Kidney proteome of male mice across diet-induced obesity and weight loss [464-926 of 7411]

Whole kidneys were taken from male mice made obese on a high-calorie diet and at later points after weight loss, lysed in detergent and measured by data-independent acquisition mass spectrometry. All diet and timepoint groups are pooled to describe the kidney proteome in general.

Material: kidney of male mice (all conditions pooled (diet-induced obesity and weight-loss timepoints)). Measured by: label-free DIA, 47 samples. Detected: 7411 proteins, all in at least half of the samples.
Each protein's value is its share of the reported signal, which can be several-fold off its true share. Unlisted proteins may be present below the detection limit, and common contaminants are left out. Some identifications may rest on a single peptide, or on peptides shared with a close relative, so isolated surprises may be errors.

rank	gene	name	abundance (%)
464	Sdr39u1	Epimerase family protein SDR39U1	0.039
465	Gsn	Gelsolin	0.039
466	Pcbp1	Poly(rC)-binding protein 1	0.039
467	Ttr	Transthyretin	0.039
468	Cox6a1	Cytochrome c oxidase subunit 6A1, mitochondrial	0.039
469	H2az1/H2az2	Histone H2A.Z	0.039
470	Atp6v1h	V-type proton ATPase subunit H	0.039
471	Dglucy	D-glutamate cyclase, mitochondrial	0.039
472	Rplp1	Large ribosomal subunit protein P1	0.039
473	Rpl26	Large ribosomal subunit protein uL24	0.039
474	Agxt2	Alanine--glyoxylate aminotransferase 2, mitochondrial	0.039
475	Rps28	Small ribosomal subunit protein eS28	0.038
476	Ppib	Peptidyl-prolyl cis-trans isomerase B	0.038
477	Ndufa12	NADH dehydrogenase [ubiquinone] 1 alpha subcomplex subunit 12	0.038
478	Gng12	Guanine nucleotide-binding protein G(I)/G(S)/G(O) subunit gamma-12	0.038
479	Ehd3	EH domain-containing protein 3	0.038
480	Wdr1	WD repeat-containing protein 1	0.038
481	Clmn	Calmin	0.038
482	Rpl17	Large ribosomal subunit protein uL22	0.038
483	Ddost	Dolichyl-diphosphooligosaccharide--protein glycosyltransferase 48 kDa subunit	0.038
484	Thnsl2	Threonine synthase-like 2	0.037
485	Mccc1	Methylcrotonoyl-CoA carboxylase subunit alpha, mitochondrial	0.037
486	Acy1	Aminoacylase-1	0.037
487	Mpp1	55 kDa erythrocyte membrane protein	0.037
488	Idh3g	Isocitrate dehydrogenase [NAD] subunit gamma 1, mitochondrial	0.037
489	Ndufa6	NADH dehydrogenase [ubiquinone] 1 alpha subcomplex subunit 6	0.037
490	Hnrnpc	Heterogeneous nuclear ribonucleoproteins C1/C2	0.037
491	Haao	3-hydroxyanthranilate 3,4-dioxygenase	0.037
492	Sarg	Specifically androgen-regulated gene protein	0.037
493	Enpep	Glutamyl aminopeptidase	0.037
494	Nipsnap2	Protein NipSnap homolog 2	0.037
495	Atp6v1g1	V-type proton ATPase subunit G 1	0.037
496	Rpn1	Dolichyl-diphosphooligosaccharide--protein glycosyltransferase subunit 1	0.037
497	Pfn1	Profilin-1	0.036
498	Coasy	Bifunctional coenzyme A synthase	0.036
499	Eef1d	Elongation factor 1-delta	0.036
500	Tpm1	Tropomyosin alpha-1 chain	0.036
501	Rpl23a	Large ribosomal subunit protein uL23	0.036
502	Ctsd	Cathepsin D	0.036
503	Acat2	Acetyl-CoA acetyltransferase, cytosolic	0.036
504	Myl12b	Myosin regulatory light chain 12B	0.036
505	Cotl1	Coactosin-like protein	0.036
506	Sdhd	Succinate dehydrogenase [ubiquinone] cytochrome b small subunit, mitochondrial	0.035
507	Rps4x	Small ribosomal subunit protein eS4	0.035
508	Rpl14	Large ribosomal subunit protein eL14	0.035
509	Sdhc	Succinate dehydrogenase cytochrome b560 subunit, mitochondrial	0.035
510	Rpl8	Large ribosomal subunit protein uL2	0.035
511	Rpl12	Large ribosomal subunit protein uL11	0.035
512	Ncl	Nucleolin	0.035
513	Rpl10a	Large ribosomal subunit protein uL1	0.035
514	Acsm3	Acyl-coenzyme A synthetase ACSM3, mitochondrial	0.035
515	Acad8	Isobutyryl-CoA dehydrogenase, mitochondrial	0.035
516	Fmnl2	Formin-like protein 2	0.035
517	Gcdh	Glutaryl-CoA dehydrogenase, mitochondrial	0.035
518	Gclc	Glutamate--cysteine ligase catalytic subunit	0.035
519	Srsf3	Serine/arginine-rich splicing factor 3	0.035
520	Slc25a12	Electrogenic aspartate/glutamate antiporter SLC25A12, mitochondrial	0.034
521	Hsd3b4	NADPH-dependent 3-keto-steroid reductase Hsd3b4	0.034
522	Ybx1	Y-box-binding protein 1	0.034
523	Lamc1	Laminin subunit gamma-1	0.034
524	Atp6v0a4	V-type proton ATPase 116 kDa subunit a 4	0.034
525	Ethe1	Persulfide dioxygenase ETHE1, mitochondrial	0.034
526	Nit2	Omega-amidase NIT2	0.033
527	Mtap	S-methyl-5'-thioadenosine phosphorylase	0.033
528	Hykk	Hydroxylysine kinase	0.033
529	Gclm	Glutamate--cysteine ligase regulatory subunit	0.033
530	Ankrd13b	Ankyrin repeat domain-containing protein 13B	0.033
531	Dstn	Destrin	0.033
532	Sertad2	SERTA domain-containing protein 2	0.033
533	Clta	Clathrin light chain A	0.033
534	Mettl26	Methyltransferase-like 26	0.033
535	Acad9	Complex I assembly factor ACAD9, mitochondrial	0.033
536	Txndc17	Thioredoxin domain-containing protein 17	0.033
537	Slc5a8	Sodium-coupled monocarboxylate transporter 1	0.033
538	Cstb	Cystatin-B	0.032
539	Lasp1	LIM and SH3 domain protein 1	0.032
540	Dmgdh	Dimethylglycine dehydrogenase, mitochondrial	0.032
541	Actb	Actin, cytoplasmic 1	0.032
542	Cubn	Cubilin	0.032
543	Pgm1	Phosphoglucomutase-1	0.032
544	Ptbp1	Polypyrimidine tract-binding protein 1	0.032
545	Slc3a2	Amino acid transporter heavy chain SLC3A2	0.032
546	Rps24	Small ribosomal subunit protein eS24	0.032
547	Rpl31	Large ribosomal subunit protein eL31	0.032
548	Slc26a11	Sodium-independent sulfate anion transporter	0.032
549	Ptms	Parathymosin	0.032
550	Dcxr	L-xylulose reductase	0.032
551	Fabp3	Fatty acid-binding protein, heart	0.032
552	Lyplal1	Lysophospholipase-like protein 1	0.032
553	Atp5mj	ATP synthase F(0) complex subunit j, mitochondrial	0.031
554	Itgb1	Integrin beta-1	0.031
555	Gsr	Glutathione reductase, mitochondrial	0.031
556	Slc12a1	Solute carrier family 12 member 1	0.031
557	Aldh5a1	Succinate-semialdehyde dehydrogenase, mitochondrial	0.031
558	Cpox	Oxygen-dependent coproporphyrinogen-III oxidase, mitochondrial	0.031
559	Gstt1	Glutathione S-transferase theta-1	0.031
560	Btg1	Protein BTG1	0.031
561	Hsd17b8	(3R)-3-hydroxyacyl-CoA dehydrogenase	0.031
562	Rpl13a	Large ribosomal subunit protein uL13	0.03
563	Ndufb5	NADH dehydrogenase [ubiquinone] 1 beta subcomplex subunit 5, mitochondrial	0.03
564	Rps20	Small ribosomal subunit protein uS10	0.03
565	Bsg	Basigin	0.03
566	Hk1	Hexokinase-1	0.03
567	Ddx17	Probable ATP-dependent RNA helicase DDX17	0.03
568	Myo6	Unconventional myosin-VI	0.03
569	Anxa6	Annexin A6	0.03
570	Rpl24	Large ribosomal subunit protein eL24	0.03
571	Ube2v1	Ubiquitin-conjugating enzyme E2 variant 1	0.03
572	Rpl3	Large ribosomal subunit protein uL3	0.03
573	Nampt	Nicotinamide phosphoribosyltransferase	0.03
574	Susd2	Sushi domain-containing protein 2	0.03
575	Coq9	Ubiquinone biosynthesis protein COQ9, mitochondrial	0.03
576	Hnrnph1	Heterogeneous nuclear ribonucleoprotein H	0.03
577	Flna	Filamin-A	0.03
578	Pdxk	Pyridoxal kinase	0.03
579	Anxa2	Annexin A2	0.03
580	Cyp2j5	Cytochrome P450 2J5	0.03
581	Rps26	Small ribosomal subunit protein eS26	0.03
582	Capzb	F-actin-capping protein subunit beta	0.029
583	Rab2a	Ras-related protein Rab-2A	0.029
584	Cmbl	Carboxymethylenebutenolidase homolog	0.029
585	Nat8f1	N-acetyltransferase 8F1	0.029
586	Cmpk1	UMP-CMP kinase	0.029
587	Rps7	Small ribosomal subunit protein eS7	0.029
588	Ndufb10	NADH dehydrogenase [ubiquinone] 1 beta subcomplex subunit 10	0.029
589	Cct3	T-complex protein 1 subunit gamma	0.029
590	Rps3a	Small ribosomal subunit protein eS1	0.029
591	Ehd4	EH domain-containing protein 4	0.029
592	Cltrn	Collectrin	0.029
593	Gas2	Growth arrest-specific protein 2	0.029
594	Gss	Glutathione synthetase	0.029
595	Sri	Sorcin	0.029
596	Col6a2	Collagen alpha-2(VI) chain	0.029
597	Hspa4	Heat shock 70 kDa protein 4	0.028
598	Rpl36	Large ribosomal subunit protein eL36	0.028
599	Ctsz	Cathepsin Z	0.028
600	Hnrnpab	Heterogeneous nuclear ribonucleoprotein A/B	0.028
601	Mlec	Malectin	0.028
602	Acsl1	Long-chain-fatty-acid--CoA ligase 1	0.028
603	Atp2a2	Sarcoplasmic/endoplasmic reticulum calcium ATPase 2	0.028
604	Spr	Sepiapterin reductase	0.028
605	Plpbp	Pyridoxal phosphate homeostasis protein	0.028
606	Tubb2a	Tubulin beta-2A chain	0.028
607	Psmb6	Proteasome subunit beta type-6	0.028
608	Ywhah	14-3-3 protein eta	0.028
609	Akr1b1	Aldo-keto reductase family 1 member B1	0.028
610	Csad	Cysteine sulfinic acid decarboxylase	0.028
611	Rpl9	Large ribosomal subunit protein uL6	0.028
612	Rps12	Small ribosomal subunit protein eS12	0.028
613	Tcp1	T-complex protein 1 subunit alpha	0.028
614	Atp6v0c	V-type proton ATPase 16 kDa proteolipid subunit c	0.028
615	Rdh16	Retinol dehydrogenase 16	0.027
616	Nat8	N-acetyltransferase 8	0.027
617	Dars1	Aspartate--tRNA ligase, cytoplasmic	0.027
618	Uba1	Ubiquitin-like modifier-activating enzyme 1	0.027
619	Letm1	Mitochondrial proton/calcium exchanger protein	0.027
620	Arl6ip1	ADP-ribosylation factor-like protein 6-interacting protein 1	0.027
621	Fhl1	Four and a half LIM domains protein 1	0.027
622	Mmut	Methylmalonyl-CoA mutase, mitochondrial	0.027
623	Cox7a2	Cytochrome c oxidase subunit 7A2, mitochondrial	0.027
624	Slc6a19	Sodium-dependent neutral amino acid transporter B(0)AT1	0.027
625	Pgrmc1	Membrane-associated progesterone receptor component 1	0.027
626	Rpn2	Dolichyl-diphosphooligosaccharide--protein glycosyltransferase subunit 2	0.027
627	Blvra	Biliverdin reductase A	0.027
628	Psma7	Proteasome subunit alpha type-7	0.027
629	Ckmt1	Creatine kinase U-type, mitochondrial	0.027
630	Fus	RNA-binding protein FUS	0.027
631	Tubb2b	Tubulin beta-2B chain	0.027
632	Cltb	Clathrin light chain B	0.027
633	Ugt2b17	UDP-glucuronosyltransferase 2B17	0.027
634	Col1a1	Collagen alpha-1(I) chain	0.026
635	Mtch2	Mitochondrial carrier homolog 2	0.026
636	Yipf5	Protein YIPF5	0.026
637	Actr3	Actin-related protein 3	0.026
638	Rpl18a	Large ribosomal subunit protein eL20	0.026
639	Anxa4	Annexin A4	0.026
640	Slc22a12	Solute carrier family 22 member 12	0.026
641	Pacsin2	Protein kinase C and casein kinase substrate in neurons protein 2	0.026
642	Tpm4	Tropomyosin alpha-4 chain	0.026
643	Nceh1	Neutral cholesterol ester hydrolase 1	0.026
644	Serpinh1	Serpin H1	0.026
645	Hibch	3-hydroxyisobutyryl-CoA hydrolase, mitochondrial	0.026
646	Rpl21	Large ribosomal subunit protein eL21	0.026
647	Acadsb	Short/branched chain specific acyl-CoA dehydrogenase, mitochondrial	0.026
648	Flnb	Filamin-B	0.026
649	Cp	Ceruloplasmin	0.026
650	Rhoa	Transforming protein RhoA	0.026
651	Sar1b	Small COPII coat GTPase SAR1B	0.026
652	Rnh1	Ribonuclease inhibitor	0.026
653	Ndufs5	NADH dehydrogenase [ubiquinone] iron-sulfur protein 5	0.025
654	Rpl19	Large ribosomal subunit protein eL19	0.025
655	Lamp1	Lysosome-associated membrane glycoprotein 1	0.025
656	Nat8f7/Nat8f3	N-acetyltransferase family 8 member 7	0.025
657	Ugp2	UTP--glucose-1-phosphate uridylyltransferase	0.025
658	Actr2	Actin-related protein 2	0.025
659	Gpd2	Glycerol-3-phosphate dehydrogenase, mitochondrial	0.025
660	Glul	Glutamine synthetase	0.025
661	Acss2	Acetyl-coenzyme A synthetase, cytoplasmic	0.025
662	Gpx4	Phospholipid hydroperoxide glutathione peroxidase GPX4	0.025
663	Rabl3	Rab-like protein 3	0.025
664	Slc67a1	Solute carrier family 22 member 18	0.025
665	Slc13a3	Na(+)/dicarboxylate cotransporter 3	0.025
666	Carmil1	F-actin-uncapping protein LRRC16A	0.025
667	Col18a1	Collagen alpha-1(XVIII) chain	0.025
668	Hsd11b2	11-beta-hydroxysteroid dehydrogenase type 2	0.025
669	Psmb1	Proteasome subunit beta type-1	0.025
670	Hmgcl	Hydroxymethylglutaryl-CoA lyase, mitochondrial	0.025
671	Oplah	5-oxoprolinase	0.025
672	Vps35	Vacuolar protein sorting-associated protein 35	0.025
673	Cct4	T-complex protein 1 subunit delta	0.025
674	Rplp0	Large ribosomal subunit protein uL10	0.025
675	Klc4	Kinesin light chain 4	0.025
676	Naca	Nascent polypeptide-associated complex subunit alpha, muscle-specific form	0.024
677	Iars2	Isoleucine--tRNA ligase, mitochondrial	0.024
678	Hsd17b11	Estradiol 17-beta-dehydrogenase 11	0.024
679	Gnai3	Guanine nucleotide-binding protein G(i) subunit alpha-3	0.024
680	Bckdha	2-oxoisovalerate dehydrogenase subunit alpha, mitochondrial	0.024
681	Fkbp1a	Peptidyl-prolyl cis-trans isomerase FKBP1A	0.024
682	Atp2a1	Sarcoplasmic/endoplasmic reticulum calcium ATPase 1	0.024
683	Adhfe1	Hydroxyacid-oxoacid transhydrogenase, mitochondrial	0.024
684	Eftud2	116 kDa U5 small nuclear ribonucleoprotein component	0.024
685	Ctnna1	Catenin alpha-1	0.024
686	Rpl23	Large ribosomal subunit protein uL14	0.024
687	Lyz1	Lysozyme C-1	0.024
688	Hebp1	Heme-binding protein 1	0.024
689	Tln1	Talin-1	0.024
690	Rpl38	Large ribosomal subunit protein eL38	0.024
691	Cdc42	Cell division control protein 42 homolog	0.024
692	Ech1	Delta(3,5)-Delta(2,4)-dienoyl-CoA isomerase, mitochondrial	0.024
693	Pcbp2	Poly(rC)-binding protein 2	0.024
694	Snrpd3	Small nuclear ribonucleoprotein Sm D3	0.024
695	Opa1	Dynamin-like GTPase OPA1, mitochondrial	0.024
696	Yars1	Tyrosine--tRNA ligase, cytoplasmic	0.024
697	Fkbp2	Peptidyl-prolyl cis-trans isomerase FKBP2	0.024
698	Slc5a10	Sodium/mannose cotransporter SLC5A10	0.023
699	Actr1a	Alpha-centractin	0.023
700	Apool	MICOS complex subunit Mic27	0.023
701	Adh5	Alcohol dehydrogenase class-3	0.023
702	Dynll2	Dynein light chain 2, cytoplasmic	0.023
703	Ahcyl1	S-adenosylhomocysteine hydrolase-like protein 1	0.023
704	Hnrnpm	Heterogeneous nuclear ribonucleoprotein M	0.023
705	Ap2a2	AP-2 complex subunit alpha-2	0.023
706	Ttc38	Tetratricopeptide repeat protein 38	0.023
707	Ndufb11	NADH dehydrogenase [ubiquinone] 1 beta subcomplex subunit 11, mitochondrial	0.023
708	Anxa7	Annexin A7	0.023
709	Fau	Ubiquitin-like FUBI-ribosomal protein eS30 fusion protein	0.023
710	Bcap31	B-cell receptor-associated protein 31	0.023
711	Arf4	ADP-ribosylation factor 4	0.023
712	Rpl5	Large ribosomal subunit protein uL18	0.023
713	Slc47a1	Multidrug and toxin extrusion protein 1	0.023
714	Fam151a	Protein FAM151A	0.023
715	Fmo2	Dimethylaniline monooxygenase [N-oxide-forming] 2	0.023
716	Stip1	Stress-induced-phosphoprotein 1	0.023
717	Rhbg	Ammonium transporter Rh type B	0.023
718	Eef1b	Elongation factor 1-beta	0.023
719	Psma1	Proteasome subunit alpha type-1	0.023
720	Csrp1	Cysteine and glycine-rich protein 1	0.023
721	Twf1	Twinfilin-1	0.022
722	Slc22a19	Solute carrier family 22 member 19	0.022
723	Lrpprc	Leucine-rich PPR motif-containing protein, mitochondrial	0.022
724	Srsf1	Serine/arginine-rich splicing factor 1	0.022
725	Hagh	Hydroxyacylglutathione hydrolase, mitochondrial	0.022
726	Hsd3b3	3 beta-hydroxysteroid dehydrogenase/Delta 5-->4-isomerase type 3	0.022
727	Capza1	F-actin-capping protein subunit alpha-1	0.022
728	Ndufb7	NADH dehydrogenase [ubiquinone] 1 beta subcomplex subunit 7	0.022
729	Acot9	Acyl-coenzyme A thioesterase 9, mitochondrial	0.022
730	Rpl34	Large ribosomal subunit protein eL34	0.022
731	Pcbd2	Pterin-4-alpha-carbinolamine dehydratase 2	0.022
732	Xpnpep1	Xaa-Pro aminopeptidase 1	0.022
733	Ctsa	Lysosomal protective protein	0.022
734	Prkce	Protein kinase C epsilon type	0.022
735	Rab14	Ras-related protein Rab-14	0.022
736	Dpysl2	Dihydropyrimidinase-related protein 2	0.022
737	Lactb	Serine beta-lactamase-like protein LACTB, mitochondrial	0.022
738	Psma4	Proteasome subunit alpha type-4	0.022
739	Ddt	D-dopachrome decarboxylase	0.022
740	Dhrs1	Dehydrogenase/reductase SDR family member 1	0.022
741	Ca3	Carbonic anhydrase 3	0.022
742	Gpd1l	Glycerol-3-phosphate dehydrogenase 1-like protein	0.022
743	Fga	Fibrinogen alpha chain	0.022
744	Adk	Adenosine kinase	0.022
745	Slc25a1	Tricarboxylate transport protein, mitochondrial	0.022
746	Arpc2	Actin-related protein 2/3 complex subunit 2	0.022
747	Tgfbr1	TGF-beta receptor type-1	0.022
748	Lonp1	Lon protease homolog, mitochondrial	0.022
749	Stx7	Syntaxin-7	0.022
750	Cbr4	3-oxoacyl-[acyl-carrier-protein] reductase	0.022
751	Psme1	Proteasome activator complex subunit 1	0.022
752	Rsu1	Ras suppressor protein 1	0.022
753	Isoc1	Isochorismatase domain-containing protein 1	0.022
754	Atp5mc2	ATP synthase F(0) complex subunit C2, mitochondrial	0.022
755	Cpq	Carboxypeptidase Q	0.021
756	Acp6	Lysophosphatidic acid phosphatase type 6	0.021
757	Aadac	Arylacetamide deacetylase	0.021
758	Eci3	Enoyl-CoA delta isomerase 3, peroxisomal	0.021
759	Mt-Cyb	Cytochrome b	0.021
760	Lamp2	Lysosome-associated membrane glycoprotein 2	0.021
761	Ftl1	Ferritin light chain 1	0.021
762	Ap2m1	AP-2 complex subunit mu	0.021
763	Eif2s3y	Eukaryotic translation initiation factor 2 subunit 3, Y-linked	0.021
764	Aldh3a2	Aldehyde dehydrogenase family 3 member A2	0.021
765	Alpl	Alkaline phosphatase, tissue-nonspecific isozyme	0.021
766	Aacs	Acetoacetyl-CoA synthetase	0.021
767	Ugdh	UDP-glucose 6-dehydrogenase	0.021
768	Erp29	Endoplasmic reticulum resident protein 29	0.021
769	Myo1c	Unconventional myosin-Ic	0.021
770	Gtf3c4	General transcription factor 3C polypeptide 4	0.021
771	Mme	Neprilysin	0.021
772	Sap25	Histone deacetylase complex subunit SAP25	0.021
773	Slc22a6	Solute carrier family 22 member 6	0.021
774	Has1	Hyaluronan synthase 1	0.021
775	Hspa1b/Hspa1a	Heat shock 70 kDa protein 1B	0.021
776	Pls1	Plastin-1	0.021
777	Crot	Peroxisomal carnitine O-octanoyltransferase	0.021
778	Rab8b	Ras-related protein Rab-8B	0.021
779	Atad3a	ATPase family AAA domain-containing protein 3A	0.021
780	Gstk1	Glutathione S-transferase kappa 1	0.021
781	Prkcsh	Glucosidase 2 subunit beta	0.02
782	Pdia4	Protein disulfide-isomerase A4	0.02
783	Ap1b1	AP-1 complex subunit beta-1	0.02
784	Anks3	Ankyrin repeat and SAM domain-containing protein 3	0.02
785	Mpv17l	Mpv17-like protein	0.02
786	Arhgap1	Rho GTPase-activating protein 1	0.02
787	Snx27	Sorting nexin-27	0.02
788	Naxe	NAD(P)H-hydrate epimerase	0.02
789	Pnp	Purine nucleoside phosphorylase	0.02
790	Usp5	Ubiquitin carboxyl-terminal hydrolase 5	0.02
791	Sult1c2	Sulfotransferase 1C2	0.02
792	Copa	Coatomer subunit alpha	0.02
793	Add1	Alpha-adducin	0.02
794	Nap1l1	Nucleosome assembly protein 1-like 1	0.02
795	Arpc5	Actin-related protein 2/3 complex subunit 5	0.02
796	Gsto1	Glutathione S-transferase omega-1	0.02
797	Gstt3	Glutathione S-transferase theta-3	0.02
798	Lipa	Lysosomal acid lipase/cholesteryl ester hydrolase	0.02
799	Decr2	Peroxisomal 2,4-dienoyl-CoA reductase [(3E)-enoyl-CoA-producing]	0.02
800	Erlin2	Erlin-2	0.02
801	Glod4	Glyoxalase domain-containing protein 4	0.02
802	Pzp	Pregnancy zone protein	0.02
803	Psma6	Proteasome subunit alpha type-6	0.02
804	Anxa11	Annexin A11	0.02
805	Ppp2r1a	Serine/threonine-protein phosphatase 2A 65 kDa regulatory subunit A alpha isoform	0.02
806	H1-5	Histone H1.5	0.02
807	Lamb1	Laminin subunit beta-1	0.02
808	Cct2	T-complex protein 1 subunit beta	0.02
809	Tpm2	Tropomyosin beta chain	0.02
810	Rpl29	Large ribosomal subunit protein eL29	0.02
811	Acly	ATP-citrate synthase	0.02
812	Glrx	Glutaredoxin-1	0.02
813	Por	NADPH--cytochrome P450 reductase	0.02
814	Srsf7	Serine/arginine-rich splicing factor 7	0.019
815	Dcaf10	DDB1- and CUL4-associated factor 10	0.019
816	Paics	Bifunctional phosphoribosylaminoimidazole carboxylase/phosphoribosylaminoimidazole succinocarboxamide synthetase	0.019
817	Hpx	Hemopexin	0.019
818	Pepd	Xaa-Pro dipeptidase	0.019
819	Rpl11	Large ribosomal subunit protein uL5	0.019
820	Mat2a	S-adenosylmethionine synthase isoform type-2	0.019
821	Apeh	Acylamino-acid-releasing enzyme	0.019
822	Tagln	Transgelin	0.019
823	Gnpda1	Glucosamine-6-phosphate deaminase 1	0.019
824	Vps26a	Vacuolar protein sorting-associated protein 26A	0.019
825	Rbp4	Retinol-binding protein 4	0.019
826	Crat	Carnitine O-acetyltransferase	0.019
827	Dad1	Dolichyl-diphosphooligosaccharide--protein glycosyltransferase subunit DAD1	0.019
828	Rps5	Small ribosomal subunit protein uS7	0.019
829	Rpl35a	Large ribosomal subunit protein eL33	0.019
830	Csrp2	Cysteine and glycine-rich protein 2	0.019
831	Ddx3x	ATP-dependent RNA helicase DDX3X	0.019
832	Dync1h1	Cytoplasmic dynein 1 heavy chain 1	0.019
833	Tpmt	Thiopurine S-methyltransferase	0.019
834	Ndufa1	NADH dehydrogenase [ubiquinone] 1 alpha subcomplex subunit 1	0.019
835	Snd1	Staphylococcal nuclease domain-containing protein 1	0.019
836	Nit1	Deaminated glutathione amidase	0.019
837	Psmb4	Proteasome subunit beta type-4	0.019
838	Tspan8	Tetraspanin-8	0.019
839	Timm50	Mitochondrial import inner membrane translocase subunit TIM50	0.019
840	Slc25a15	Mitochondrial ornithine transporter 1	0.019
841	Ppa1	Inorganic pyrophosphatase	0.019
842	Kyat3	Kynurenine--oxoglutarate transaminase 3	0.019
843	L2hgdh	L-2-hydroxyglutarate dehydrogenase, mitochondrial	0.019
844	Comt	Catechol O-methyltransferase	0.019
845	Npm1	Nucleophosmin	0.019
846	Entpd5	Ectonucleoside triphosphate diphosphohydrolase 5	0.019
847	Acot12	Acetyl-coenzyme A thioesterase	0.019
848	Fundc2	FUN14 domain-containing protein 2	0.018
849	Lta4h	Leukotriene A-4 hydrolase	0.018
850	Zmiz1/Zmiz2	Zinc finger MIZ domain-containing protein 1	0.018
851	Cyp2e1	Cytochrome P450 2E1	0.018
852	Acox2	Peroxisomal acyl-coenzyme A oxidase 2	0.018
853	Ptgr3	Prostaglandin reductase-3	0.018
854	Anp32a	Acidic leucine-rich nuclear phosphoprotein 32 family member A	0.018
855	Fahd2a	Oxaloacetate tautomerase Fahd2a, mitochondrial	0.018
856	Tinagl1	Tubulointerstitial nephritis antigen-like	0.018
857	Atp11a	Phospholipid-transporting ATPase IH	0.018
858	Sepsecs	O-phosphoseryl-tRNA(Sec) selenium transferase	0.018
859	Hnrnpl	Heterogeneous nuclear ribonucleoprotein L	0.018
860	Ganab	Neutral alpha-glucosidase AB	0.018
861	Rbmx	RNA-binding motif protein, X chromosome	0.018
862	Glo1	Lactoylglutathione lyase	0.018
863	Bcat2	Branched-chain-amino-acid aminotransferase, mitochondrial	0.018
864	Slc22a8	Organic anion transporter 3	0.018
865	Ehd1	EH domain-containing protein 1	0.018
866	Plec	Plectin	0.018
867	Gls	Glutaminase kidney isoform, mitochondrial	0.018
868	Ap2s1	AP-2 complex subunit sigma	0.018
869	Cox7c	Cytochrome c oxidase subunit 7C, mitochondrial	0.018
870	Copb2	Coatomer subunit beta'	0.018
871	Epb41l3	Band 4.1-like protein 3	0.018
872	Rmdn1	Regulator of microtubule dynamics protein 1	0.018
873	Impa1	Inositol monophosphatase 1	0.018
874	Nqo1	NAD(P)H dehydrogenase [quinone] 1	0.018
875	Ola1	Obg-like ATPase 1	0.018
876	Magt1	Dolichyl-diphosphooligosaccharide--protein glycosyltransferase subunit MAGT1	0.018
877	Tecr	Very-long-chain enoyl-CoA reductase	0.018
878	Ugt3a1	UDP-glucuronosyltransferase 3A1	0.018
879	Rtn3	Reticulon-3	0.018
880	Idi1	Isopentenyl-diphosphate Delta-isomerase 1	0.018
881	Fahd1	Oxaloacetate tautomerase FAHD1, mitochondrial	0.017
882	Scrn2	Secernin-2	0.017
883	Acsm5	Acyl-coenzyme A synthetase ACSM5, mitochondrial	0.017
884	Get3	ATPase GET3	0.017
885	Rpl10	Large ribosomal subunit protein uL16	0.017
886	Pdhx	Pyruvate dehydrogenase protein X component, mitochondrial	0.017
887	Agps	Alkyldihydroxyacetonephosphate synthase, peroxisomal	0.017
888	Ppp2ca	Serine/threonine-protein phosphatase 2A catalytic subunit alpha isoform	0.017
889	Pura	Transcriptional activator protein Pur-alpha	0.017
890	Sacm1l	Phosphatidylinositol-3-phosphatase SAC1	0.017
891	Sfxn3	Sideroflexin-3	0.017
892	Psma3	Proteasome subunit alpha type-3	0.017
893	Ren1	Renin-1	0.017
894	Igkc	Immunoglobulin kappa constant	0.017
895	Tomm40	Mitochondrial import receptor subunit TOM40 homolog	0.017
896	Ddx39a	ATP-dependent RNA helicase DDX39A	0.017
897	Spcs2	Signal peptidase complex subunit 2	0.017
898	Lrpap1	Alpha-2-macroglobulin receptor-associated protein	0.017
899	Gnas	Guanine nucleotide-binding protein G(s) subunit alpha isoforms short	0.017
900	Cyp2a5	Cytochrome P450 2A5	0.017
901	Rps21	Small ribosomal subunit protein eS21	0.017
902	Acot2	Acyl-coenzyme A thioesterase 2, mitochondrial	0.017
903	Itga1	Integrin alpha-1	0.017
904	Papss2	Bifunctional 3'-phosphoadenosine 5'-phosphosulfate synthase 2	0.017
905	Erlin1	Erlin-1	0.017
906	Ighm	Immunoglobulin heavy constant mu	0.017
907	Fth1	Ferritin heavy chain	0.017
908	Ap2b1	AP-2 complex subunit beta	0.017
909	Gnaq	Guanine nucleotide-binding protein G(q) subunit alpha	0.017
910	Fkbp4	Peptidyl-prolyl cis-trans isomerase FKBP4	0.017
911	Epb41	Protein 4.1	0.017
912	Slc25a21	Mitochondrial 2-oxodicarboxylate carrier	0.017
913	Lad1	Ladinin-1	0.017
914	Lmnb2	Lamin-B2	0.017
915	Nsfl1c	NSFL1 cofactor p47	0.017
916	Cand1	Cullin-associated NEDD8-dissociated protein 1	0.016
917	Aspdh	Aspartate dehydrogenase domain-containing protein	0.016
918	Ddx5	Probable ATP-dependent RNA helicase DDX5	0.016
919	Umod	Uromodulin	0.016
920	Cnpy2	Protein canopy homolog 2	0.016
921	Rpl32-ps	Putative large ribosomal subunit protein eL32'	0.016
922	Ggct	Gamma-glutamylcyclotransferase	0.016
923	Sh3bgrl3	SH3 domain-binding glutamic acid-rich-like protein 3	0.016
924	Dhfr	Dihydrofolate reductase	0.016
925	Psmc2	26S proteasome regulatory subunit 7	0.016
926	Txnrd2	Thioredoxin reductase 2, mitochondrial	0.016